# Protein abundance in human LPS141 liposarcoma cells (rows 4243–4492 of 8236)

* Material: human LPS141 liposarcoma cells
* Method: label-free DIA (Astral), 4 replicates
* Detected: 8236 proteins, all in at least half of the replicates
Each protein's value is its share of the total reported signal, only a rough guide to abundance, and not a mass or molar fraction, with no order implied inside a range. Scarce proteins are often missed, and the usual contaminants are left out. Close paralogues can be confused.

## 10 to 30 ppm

| gene name | name |
| --- | --- |
| AASS | Alpha-aminoadipic semialdehyde synthase, mitochondrial |
| ABCB1 | ATP-dependent translocase ABCB1 |
| ABCC4 | ATP-binding cassette sub-family C member 4 |
| ACP2 | Lysosomal acid phosphatase |
| ACSF2 | Medium-chain acyl-CoA ligase ACSF2, mitochondrial |
| ACTA1/ACTG2/ACTA2 | Actin, alpha skeletal muscle |
| AFF4 | AF4/FMR2 family member 4 |
| AKAP9 | A-kinase anchor protein 9 |
| AKT2 | RAC-beta serine/threonine-protein kinase |
| ALDH4A1 | Delta-1-pyrroline-5-carboxylate dehydrogenase, mitochondrial |
| ALG6 | Dolichyl pyrophosphate Man9GlcNAc2 alpha-1,3-glucosyltransferase |
| ANKLE2 | Ankyrin repeat and LEM domain-containing protein 2 |
| APOO | MICOS complex subunit MIC26 |
| ARAP1 | Arf-GAP with Rho-GAP domain, ANK repeat and PH domain-containing protein 1 |
| ARHGEF12 | Rho guanine nucleotide exchange factor 12 |
| ARMC10 | Armadillo repeat-containing protein 10 |
| ARMCX1 | Armadillo repeat-containing X-linked protein 1 |
| ASH2L | Set1/Ash2 histone methyltransferase complex subunit ASH2 |
| ASPSCR1 | Tether containing UBX domain for GLUT4 |
| ATG5 | Autophagy protein 5 |
| ATPAF1 | ATP synthase mitochondrial F1 complex assembly factor 1 |
| AURKA | Aurora kinase A |
| AVL9 | Late secretory pathway protein AVL9 homolog |
| B4GAT1 | Beta-1,4-glucuronyltransferase 1 |
| BACC1 | BPTF-associated chromatin complex component 1 |
| BAG5 | BAG family molecular chaperone regulator 5 |
| BOD1L1 | Biorientation of chromosomes in cell division protein 1-like 1 |
| C1orf122 | Uncharacterized protein C1orf122 |
| CACHD1 | VWFA and cache domain-containing protein 1 |
| CACNA2D1 | Voltage-dependent calcium channel subunit alpha-2/delta-1 |
| CACTIN | Splicing factor Cactin |
| CAMSAP1 | Calmodulin-regulated spectrin-associated protein 1 |
| CAMSAP2 | Calmodulin-regulated spectrin-associated protein 2 |
| CASC3 | Protein CASC3 |
| CBX8 | Chromobox protein homolog 8 |
| CCDC18 | Coiled-coil domain-containing protein 18 |
| CCDC51 | Mitochondrial potassium channel |
| CCNH | Cyclin-H |
| CCPG1 | Cell cycle progression protein 1 |
| CDC26 | Anaphase-promoting complex subunit CDC26 |
| CDC42EP3 | Cdc42 effector protein 3 |
| CDKN2A | Tumor suppressor ARF |
| CDYL | Chromodomain Y-like protein |
| CELF2 | CUGBP Elav-like family member 2 |
| CEMIP2 | Cell surface hyaluronidase CEMIP2 |
| CENPF | Centromere protein F |
| CENPV | Centromere protein V |
| CEP55 | Centrosomal protein of 55 kDa |
| CERT1 | Ceramide transfer protein |
| CHAF1A | Chromatin assembly factor 1 subunit A |
| CHTF18 | Chromosome transmission fidelity protein 18 homolog |
| CIC | Protein capicua homolog |
| CIZ1 | Cip1-interacting zinc finger protein |
| CNOT9 | CCR4-NOT transcription complex subunit 9 |
| CNTNAP1 | Contactin-associated protein 1 |
| COG8 | Conserved oligomeric Golgi complex subunit 8 |
| COL11A1 | Collagen alpha-1(XI) chain |
| CPNE2 | Copine-2 |
| CPTP | Ceramide-1-phosphate transfer protein |
| CTH | Cystathionine gamma-lyase |
| CYB5A | Cytochrome b5 |
| CYTH3 | Cytohesin-3 |
| DDX49 | Probable ATP-dependent RNA helicase DDX49 |
| DDX55 | ATP-dependent RNA helicase DDX55 |
| DHPS | Deoxyhypusine synthase |
| DHX57 | Putative ATP-dependent RNA helicase DHX57 |
| DNAJB14 | DnaJ homolog subfamily B member 14 |
| DNAJC16 | DnaJ homolog subfamily C member 16 |
| DOCK6 | Dedicator of cytokinesis protein 6 |
| DPM3 | Dolichol-phosphate mannosyltransferase subunit 3 |
| DPYSL5 | Dihydropyrimidinase-related protein 5 |
| EBAG9 | Receptor-binding cancer antigen expressed on SiSo cells |
| EI24 | Etoposide-induced protein 2.4 homolog |
| ELMO2 | Engulfment and cell motility protein 2 |
| ELMOD2 | ELMO domain-containing protein 2 |
| ELP4 | Elongator complex protein 4 |
| ENG | Endoglin |
| EPB41 | Protein 4.1 |
| ERCC4 | DNA repair endonuclease XPF |
| ETFDH | Electron transfer flavoprotein-ubiquinone oxidoreductase, mitochondrial |
| ETV6 | Transcription factor ETV6 |
| EXT2 | Exostosin-2 |
| F3 | Tissue factor |
| FAM133B/FAM133A | Protein FAM133B |
| FAM83D | Protein FAM83D |
| FARP1 | FERM, ARHGEF and pleckstrin domain-containing protein 1 |
| FBXL18 | F-box/LRR-repeat protein 18 |
| FBXO3 | F-box only protein 3 |
| FBXO45 | F-box/SPRY domain-containing protein 1 |
| FOSL2 | Fos-related antigen 2 |
| FOXJ3 | Forkhead box protein J3 |
| FRRS1 | Ferric-chelate reductase 1 |
| FRYL | Protein furry homolog-like |
| FSD1 | Fibronectin type III and SPRY domain-containing protein 1 |
| FTSJ1 | tRNA (cytidine(32)/guanosine(34)-2'-O)-methyltransferase |
| FUT8 | Alpha-(1,6)-fucosyltransferase |
| GARS1 | Glycine--tRNA ligase |
| GDAP1 | Ganglioside-induced differentiation-associated protein 1 |
| GEMIN6 | Gem-associated protein 6 |
| GGA2 | ADP-ribosylation factor-binding protein GGA2 |
| GGA3 | ADP-ribosylation factor-binding protein GGA3 |
| GIT1 | ARF GTPase-activating protein GIT1 |
| GLT8D1 | Glycosyltransferase 8 domain-containing protein 1 |
| GLTP | Glycolipid transfer protein |
| GPR89A/GPR89B | Golgi pH regulator A |
| GSTT2/GSTT2B | Glutathione S-transferase theta-2 |
| GTPBP10 | GTP-binding protein 10 |
| GUK1 | Guanylate kinase |
| H2BC26/H2BC20P/H2BC19P | Histone H2B type 3-B |
| HARS2 | Histidine--tRNA ligase, mitochondrial |
| HAUS4 | HAUS augmin-like complex subunit 4 |
| HNMT | Histamine N-methyltransferase |
| INPP1 | Inositol polyphosphate 1-phosphatase |
| INTS12 | Integrator complex subunit 12 |
| INTS9 | Integrator complex subunit 9 |
| IPO13 | Importin-13 |
| IRAK1 | Interleukin-1 receptor-associated kinase 1 |
| ITPR3 | Inositol 1,4,5-trisphosphate-gated calcium channel ITPR3 |
| JMJD6 | Bifunctional arginine demethylase and lysyl-hydroxylase JMJD6 |
| JUNB | Transcription factor JunB |
| KLC4 | Kinesin light chain 4 |
| LDAH | Lipid droplet-associated hydrolase |
| LRSAM1 | E3 ubiquitin-protein ligase LRSAM1 |
| LRWD1 | Leucine-rich repeat and WD repeat-containing protein 1 |
| MAEA | E3 ubiquitin-protein transferase MAEA |
| MAGEC2 | Melanoma-associated antigen C2 |
| MAP3K2 | Mitogen-activated protein kinase kinase kinase 2 |
| MAPK8 | Mitogen-activated protein kinase 8 |
| MBD2 | Methyl-CpG-binding domain protein 2 |
| MBD4 | Methyl-CpG-binding domain protein 4 |
| MCCC1 | Methylcrotonoyl-CoA carboxylase subunit alpha, mitochondrial |
| MDP1 | Magnesium-dependent phosphatase 1 |
| MED14 | Mediator of RNA polymerase II transcription subunit 14 |
| MED16 | Mediator of RNA polymerase II transcription subunit 16 |
| MED17 | Mediator of RNA polymerase II transcription subunit 17 |
| MED20 | Mediator of RNA polymerase II transcription subunit 20 |
| MED23 | Mediator of RNA polymerase II transcription subunit 23 |
| MED8 | Mediator of RNA polymerase II transcription subunit 8 |
| MICOS10 | MICOS complex subunit MIC10 |
| MICOS13 | MICOS complex subunit MIC13 |
| MPDZ | Multiple PDZ domain protein |
| MRPL34 | Large ribosomal subunit protein bL34m |
| MRRF | Ribosome-recycling factor, mitochondrial |
| MTCL1 | Microtubule cross-linking factor 1 |
| MTFP1 | Mitochondrial fission process protein 1 |
| MTIF2 | Translation initiation factor IF-2, mitochondrial |
| MYD88 | Myeloid differentiation primary response protein MyD88 |
| MYO18A | Unconventional myosin-XVIIIa |
| MYO9B | Unconventional myosin-IXb |
| NCK2 | Cytoplasmic protein NCK2 |
| NDUFAF3 | NADH dehydrogenase [ubiquinone] 1 alpha subcomplex assembly factor 3 |
| NDUFAF7 | Protein arginine methyltransferase NDUFAF7, mitochondrial |
| NDUFS4 | NADH dehydrogenase [ubiquinone] iron-sulfur protein 4, mitochondrial |
| NEU1 | Sialidase-1 |
| NFAT5 | Nuclear factor of activated T-cells 5 |
| NFKBIB | NF-kappa-B inhibitor beta |
| NISCH | Nischarin |
| NR2F2/NR2F1 | COUP transcription factor 2 |
| NUDT15 | Nucleotide triphosphate diphosphatase NUDT15 |
| NUDT19 | Acyl-coenzyme A diphosphatase NUDT19 |
| OVCA2 | Esterase OVCA2 |
| PAAF1 | Proteasomal ATPase-associated factor 1 |
| PDXP | Chronophin |
| PIKFYVE | 1-phosphatidylinositol 3-phosphate 5-kinase |
| PLAAT3 | Phospholipase A and acyltransferase 3 |
| PNPLA6 | Patatin-like phospholipase domain-containing protein 6 |
| POLE | DNA polymerase epsilon catalytic subunit A |
| PPIL2 | RING-type E3 ubiquitin-protein ligase PPIL2 |
| PQBP1 | Polyglutamine-binding protein 1 |
| PRELID1 | PRELI domain-containing protein 1, mitochondrial |
| PTPRG | Receptor-type tyrosine-protein phosphatase gamma |
| PTPRJ | Receptor-type tyrosine-protein phosphatase eta |
| PYROXD1 | Pyridine nucleotide-disulfide oxidoreductase domain-containing protein 1 |
| QSER1 | Glutamine and serine-rich protein 1 |
| RALBP1 | RalA-binding protein 1 |
| RASAL2 | Ras GTPase-activating protein nGAP |
| REEP3 | Receptor expression-enhancing protein 3 |
| REEP6 | Receptor expression-enhancing protein 6 |
| RFK | Riboflavin kinase |
| RIOK2 | Serine/threonine-protein kinase RIO2 |
| RIOK3 | Serine/threonine-protein kinase RIO3 |
| RNF185 | E3 ubiquitin-protein ligase RNF185 |
| RPL22L1 | Ribosomal protein eL22-like |
| RPRD2 | Regulation of nuclear pre-mRNA domain-containing protein 2 |
| RPS6KB1 | Ribosomal protein S6 kinase beta-1 |
| RSBN1 | Lysine-specific demethylase 9 |
| RTCA | RNA 3'-terminal phosphate cyclase |
| RUNX2 | Runt-related transcription factor 2 |
| SAMD9 | Sterile alpha motif domain-containing protein 9 |
| SCAMP4 | Secretory carrier-associated membrane protein 4 |
| SEC22A | Vesicle-trafficking protein SEC22a |
| SH3BP1/BARGIN | SH3 domain-binding protein 1 |
| SHMT1 | Serine hydroxymethyltransferase, cytosolic |
| SIPA1L1 | Signal-induced proliferation-associated 1-like protein 1 |
| SIRT6 | NAD-dependent protein deacylase sirtuin-6 |
| SLC27A4 | Long-chain fatty acid transport protein 4 |
| SLC52A2 | Solute carrier family 52, riboflavin transporter, member 2 |
| SLC6A6 | Sodium- and chloride-dependent taurine transporter |
| SLC7A6 | Y+L amino acid transporter 2 |
| SLC7A6OS | Probable RNA polymerase II nuclear localization protein SLC7A6OS |
| SLC9A1 | Sodium/hydrogen exchanger 1 |
| SLFN5 | Schlafen family member 5 |
| SMTN | Smoothelin |
| SNX15 | Sorting nexin-15 |
| SNX24 | Sorting nexin-24 |
| SP1 | Transcription factor Sp1 |
| STARD13 | StAR-related lipid transfer protein 13 |
| STEEP1 | STING ER exit protein |
| STING1 | Stimulator of interferon genes protein |
| STX16 | Syntaxin-16 |
| STX8 | Syntaxin-8 |
| STXBP4 | Syntaxin-binding protein 4 |
| SUDS3 | Sin3 histone deacetylase corepressor complex component SDS3 |
| SYNE2 | Nesprin-2 |
| TCF12 | Transcription factor 12 |
| TCP11L1 | T-complex protein 11-like protein 1 |
| TFB1M | Dimethyladenosine transferase 1, mitochondrial |
| TFCP2 | Alpha-globin transcription factor CP2 |
| TIMM17B | Mitochondrial import inner membrane translocase subunit Tim17-B |
| TM9SF1 | Transmembrane 9 superfamily member 1 |
| TMEM11 | Transmembrane protein 11, mitochondrial |
| TMEM9 | Proton-transporting V-type ATPase complex assembly regulator TMEM9 |
| TMT1B | Thiol S-methyltransferase TMT1B |
| TOP3A | DNA topoisomerase 3-alpha |
| TRAF7 | E3 ubiquitin-protein ligase TRAF7 |
| TRAPPC1 | Trafficking protein particle complex subunit 1 |
| TRAPPC11 | Trafficking protein particle complex subunit 11 |
| TRIM44 | Tripartite motif-containing protein 44 |
| TRMT11 | tRNA (guanine(10)-N(2))-methyltransferase TRMT11 |
| UCKL1 | Uridine-cytidine kinase-like 1 |
| UNK | RING finger protein unkempt homolog |
| USE1 | Vesicle transport protein USE1 |
| USP34 | Ubiquitin carboxyl-terminal hydrolase 34 |
| VAT1L | Synaptic vesicle membrane protein VAT-1 homolog-like |
| VMP1 | Vacuole membrane protein 1 |
| VPS13A | Intermembrane lipid transfer protein VPS13A |
| VPS28 | Vacuolar protein sorting-associated protein 28 homolog |
| VPS72 | Vacuolar protein sorting-associated protein 72 homolog |
| WASL | Actin nucleation-promoting factor WASL |
| WDR62 | WD repeat-containing protein 62 |
| WIPF1 | WAS/WASL-interacting protein family member 1 |
| WWTR1 | WW domain-containing transcription regulator protein 1 |
| XPNPEP3 | Xaa-Pro aminopeptidase 3 |
| YEATS4 | YEATS domain-containing protein 4 |
| YY1 | Transcriptional repressor protein YY1 |
| ZC3H13 | Zinc finger CCCH domain-containing protein 13 |
| ZC3HC1 | Zinc finger C3HC-type protein 1 |
| ZCCHC9 | Zinc finger CCHC domain-containing protein 9 |
| ZMYM4 | Zinc finger MYM-type protein 4 |
| ZNF148 | Zinc finger protein 148 |